Title: Fsd1l (FSD1-like protein) in Mus musculus

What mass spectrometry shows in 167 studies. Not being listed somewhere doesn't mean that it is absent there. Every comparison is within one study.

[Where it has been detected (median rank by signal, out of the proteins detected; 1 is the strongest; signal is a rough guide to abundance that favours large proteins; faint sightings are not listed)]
- neocortex; #810 of 5100 (1 study)
- peripheral nerve; #630 of 2900 (1 study)
- cortical neurons (Mus musculus with West Nile virus); #980 of 4800 (1 study)
- NSC-34 cells; #1500 of 6300 (1 study)
- cortical neurons; #1500 of 5500 (7 studies, 920 to 1900)
- embryo head; #1800 of 7400 (1 study)
- hippocampal neurons; #1900 of 7300 (2 studies, 1500 to 2200)
- primary neurons; #2200 of 9200 (1 study)
- lung tumor; #1600 of 4400 (1 study)
- embryonic cerebral cortex; #1800 of 6200 (2 studies, 1800 to 1900)
- induced regulatory T cells; #1600 of 3800 (1 study)
- sciatic nerve; #2100 of 6400 (5 studies, 610 to 2700)
- dorsal root ganglion; #2300 of 7900 (3 studies, 2000 to 2400)
- cortical GFP-negative cells; #1800 of 4700 (1 study)
- prefrontal cortex; #2000 of 5600 (4 studies, 1700 to 2700)
- cultured hippocampal neurons; #1800 of 4400 (1 study)
- thalamus; #2600 of 8800 (1 study)
- MIN6 cells; #1500 of 3000 (1 study)
- round spermatids; #2300 of 6100 (2 studies, 1700 to 3000)
- cortex; #2200 of 5400 (2 studies, 1900 to 2600)
- cortico-hippocampal neurons; #1900 of 3800 (1 study)
- spermatocytes; #2700 of 7000 (1 study)
- striatum; #2500 of 6100 (6 studies, 1900 to 3500)
- olfactory bulb; #2400 of 5200 (2 studies, 1600 to 3100)
- retina; #2600 of 6100 (5 studies, 1600 to 4200)
- hippocampus; #2400 of 5000 (26 studies, middle half 2100 to 3100)
- brain; #2700 of 5800 (30 studies, middle half 2000 to 3000)
- cerebral cortex; #2700 of 5600 (10 studies, middle half 1700 to 3100)
- midbrain; #2500 of 5100 (1 study)
- spinal cord; #2100 of 3500 (3 studies, 1700 to 2700)
- nucleus accumbens; #2600 of 5400 (1 study)
- dentate gyrus; #2500 of 4700 (1 study)
- inhibitory forebrain neurons; #2300 of 3800 (1 study)
- alveolar type 2 cells; #2400 of 3700 (1 study)
- neuroblastoma tumor; #3600 of 8200 (2 studies, 2700 to 4400)
- neural retina; #3100 of 6200 (2 studies, 1900 to 4300)
- ventral tegmental area; #2300 of 3200 (1 study)
- brain endothelial cells; #3400 of 7200 (1 study)
- muscle; #2400 of 3500 (1 study)
- somites; #3600 of 7800 (1 study)
- cerebellum; #3400 of 6600 (5 studies, 2000 to 4200)
- forebrain; #3600 of 7600 (1 study)
- corpus callosum; #3000 of 5100 (2 studies, 2600 to 3400)
- Neuro-2a cells; #3600 of 7200 (2 studies, 3500 to 3700)
- Paneth cells (Mus musculus with Salmonella enterica); #2900 of 4600 (1 study)
- skeletal muscle; #3300 of 6100 (2 studies, 2400 to 4200)
- Paneth cells; #2900 of 4600 (1 study)
- testis; #3700 of 7200 (5 studies, 3100 to 6600)
- cortical astrocytes; #3500 of 6500 (1 study)
- hypothalamus; #3400 of 6300 (5 studies, 2200 to 4000)
- spermatogonia; #3300 of 5900 (2 studies, 2900 to 3700)
- bone marrow-derived macrophages; #3900 of 7800 (3 studies, 3700 to 5100)
- diaphragm; #3600 of 6100 (1 study)
- liver; #3600 of 5700 (3 studies, 2500 to 5900)
- CD4+ T cells; #3600 of 5500 (2 studies, 3400 to 3700)
- mini-oocytes; #3800 of 6000 (1 study)
- heart left ventricle; #3600 of 5100 (1 study)
- colon; #4300 of 7500 (3 studies, 1800 to 5900)
- posterior presomitic mesoderm; #4600 of 7400 (1 study)
- hepatoma cells; #5100 of 8600 (1 study)
- anterior presomitic mesoderm; #4700 of 7500 (1 study)
- pancreatic islets; #4700 of 7000 (2 studies, 3800 to 5600)
- lung; #5600 of 9700 (1 study)
- kidney; #6100 of 11000 (1 study)

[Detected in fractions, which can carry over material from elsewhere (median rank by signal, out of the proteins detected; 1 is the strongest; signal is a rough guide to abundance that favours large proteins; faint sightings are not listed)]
- cortical neuron neurites, neurites; #730 of 4500 (1 study)
- retina photoreceptor segments, photoreceptor segments; #780 of 3000 (1 study)
- cerebral cortex, synaptoneurosomes; #1800 of 8600 (1 study)
- cortical neuron soma, soma; #1600 of 5800 (1 study)

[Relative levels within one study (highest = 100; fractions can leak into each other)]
- brain 100, liver 42, kidney 23
- brain 100, liver 23, kidney 21
- sciatic nerve 100, dorsal root ganglion 72, dorsal spinal cord 56
- fractions of neural stem cells: cytosol 100, whole 56, nucleus 33

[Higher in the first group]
- brown adipose tissue of adult mice; germline Ucp1 knockout vs wild type: 1.6x (n=8)
- oocytes isolated from mouse ovaries; postnatal day 5 vs day 2: 1.6x (n=6)
- pancreas of mice; cerulein-induced acute pancreatitis vs sham: quantified only in AP (n=6)
- sorted male germ cells from mouse testis; early pachytene vs zygotene spermatocytes: 1.7x (n=3)

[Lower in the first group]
- brain of C57BL/6J mice; 4 weeks vs 1 week of age: 2.2x (n=9)
- C2C12 mouse myotubes; T-cadherin siRNA vs control siRNA: 1.7x (n=4)
- testis of six-week-old male C57 mice; NHWD870 (4 mg/kg, 3 weeks) vs untreated: 1.4x (n=3)

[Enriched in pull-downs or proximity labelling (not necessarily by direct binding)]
- anti-AP-2α pull-downs from embryonic mouse telencephalon (cortex) lysates vs anti-IgG pull-downs from embryonic mouse telencephalon (cortex) lysates; AP-2α pull-down vs control IgG: quantified only in AP-2α pull-down (n=5)
- pull-downs with biotinylated peptides from sciatic nerve axoplasm of mice; R3 peptide pull-down vs A3 control peptide pull-down: quantified only in R3 peptide (n=3)

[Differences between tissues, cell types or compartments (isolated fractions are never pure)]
- Mus musculus; brain capillary fraction vs whole brain lysate: 6x lower (n=4)
- Mus musculus; kidney vs brain: 4.3x lower (n=2)
- Mus musculus; kidney vs brain: 4.8x lower (n=2)
- Mus musculus; liver vs brain: 2.4x lower (n=2)
- Mus musculus; liver vs brain: 4.4x lower (n=2)
- mouse neural stem cells; nucleus vs whole cell input: 1.6x lower (n=4)
- mouse neural stem cells; nucleus vs cytosol: 3x lower (n=4)
- Mus musculus; outer nuclear layer vs photoreceptor segments, in control mice: 2x lower (n=6)